**Dhodh, Dihydroorotate dehydrogenase (quinone) mitochondrial in Mesocricetus auratus**

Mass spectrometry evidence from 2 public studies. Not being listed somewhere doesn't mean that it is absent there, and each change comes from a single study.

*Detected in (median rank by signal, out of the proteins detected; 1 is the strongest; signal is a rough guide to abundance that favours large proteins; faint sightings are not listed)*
- inferior colliculus | no. 720 of 5000 (1 study)
- BHK-21 cells | no. 1500 of 7000 (1 study)

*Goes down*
- hamster BHK-21 fibroblast cells; 4 °C cold exposure vs 37 °C: 1.3x (n=4)